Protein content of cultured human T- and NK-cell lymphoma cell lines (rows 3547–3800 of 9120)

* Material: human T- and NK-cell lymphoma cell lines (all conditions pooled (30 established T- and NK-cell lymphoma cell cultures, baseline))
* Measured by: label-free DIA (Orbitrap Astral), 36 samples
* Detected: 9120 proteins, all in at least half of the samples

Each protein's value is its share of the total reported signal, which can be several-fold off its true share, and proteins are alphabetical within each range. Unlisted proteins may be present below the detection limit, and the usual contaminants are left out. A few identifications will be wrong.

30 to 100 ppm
* ATE1
* ATG4B
* ATP5F1E/ATP5F1EP2
* BLTP1
* CAMK4
* CBX8
* CCNB1
* CFAP20
* CHTF8
* COMMD9
* DNAH10
* DNAJC13
* DNAJC21
* DSCC1
* ERCC5
* EYA3
* FAT1
* FUNDC2
* IFRD2
* LRSAM1
* MAP3K7
* MEN1
* MIS12
* MNAT1
* MRPL28
* NCEH1
* NFKBIA
* NRBF2
* PDCD2
* PODN
* PPAN
* RAB5B
* RABEPK
* RBCK1
* SCNM1
* SLC43A3
* SLFN11
* SMARCA4
* TCP11L1
* TMED5
* UBR2
* WDR44
* ZNF644
* ZNHIT2
* ZWILCH

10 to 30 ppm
* ACAD8
* ACYP2
* ADA
* AFDN
* AFTPH
* ANAPC1
* ANAPC2
* ANAPC4
* ARFIP2
* ARHGAP10
* ARHGAP25
* ARHGAP30
* ATP2C1
* ATP5MF
* ATR
* AUP1
* AVL9
* BAIAP2
* BDH2
* BORCS7
* C1orf52
* CAMK2G
* CASC3
* CASP9
* CCNH
* CD320
* CDC42BPA
* CDK7
* CDKN2AIPNL
* CENPH
* CGAS
* CHAF1B
* CHD7
* CHMP2A
* CHMP2B
* CHMP6
* CLASRP
* CNOT7
* COG5
* CRK
* CSNK1D
* CSNK1E
* CTU1
* CUX1
* DCAF15
* DDHD1
* DENND4C
* DGUOK
* DIS3L2
* DLGAP5
* DNAH2
* DNLZ
* EAPP
* EIF1AD
* EIF4EBP2
* ERBIN
* ERLEC1
* FBXL18
* FECH
* GINS1
* GTF2A1
* GTPBP3
* GYS1
* HAUS5
* HDAC3
* HDHD2
* HELB
* HIF1AN
* HPS6
* HSD17B8
* IKBKB
* INTS10
* INTS12
* INTS14
* INTS5
* INTS8
* IRF5
* IRF7
* ITGB7
* ITPRID2
* JUND
* KDM5D
* KSR1
* LEO1
* LRCH3
* LYRM4
* MALT1
* MATK
* MAX
* MED12
* MED21
* MED28
* MOSPD2
* MPDZ
* MPRIP
* MRPL49
* MTR
* MVK
* MYO18A
* NAA38
* NAGA
* NBEAL2
* NCAPH2
* NCF4
* NDUFS6
* NDUFV1
* NDUFV2
* NIPBL
* NMRAL1
* NOP10
* NPTN
* NSD2
* NSMCE3
* NUDT15
* NUDT9
* NUP42
* ORC3
* OSBPL11
* PACS1
* PDK3
* PDPK1
* PEAK1
* PHF8
* PMF1
* POGLUT2
* POLR2J
* POLR3E
* POLR3G
* POP4
* PPFIA3
* PPHLN1
* PRCC
* PRKAB1
* PRPF39
* PRUNE1
* PSTPIP1
* PTPRA
* RABGEF1
* RABL3
* RANBP17
* RBM34
* RBMS1
* RCL1
* RCOR3
* REL
* RFC1
* RFT1
* RIOK1
* RIPOR2
* RLIG1
* RNF34
* ROR2
* RPRD1A
* RRM2B
* RRN3
* RSBN1
* RXRA
* SCOC
* SEC16A
* SGTB
* SHKBP1
* SIRT2
* SIRT5
* SLC38A5
* SLX9
* SMG1
* SPCS2
* SPR
* SRGAP2
* STAG3
* STAT2
* STX7
* STXBP1
* SUDS3
* SUGP2
* SURF2
* TAOK1
* TAX1BP1
* TBC1D24
* TDRD9
* TFCP2
* THADA
* TIFA
* TMED8
* TONSL
* TPX2
* TRAPPC9
* TRIM11
* TRIM65
* TSPAN3
* TTC27
* TXNL4A
* TYMP
* UBE2B
* UBE2Q2
* UBL7
* UBXN6
* UNC119B
* UQCRH
* USP34
* VPS52
* VPS53
* WBP4
* WDFY1
* ZBTB8OS
* ZC3HAV1L
* ZFYVE19
* ZNF428
* ZNF638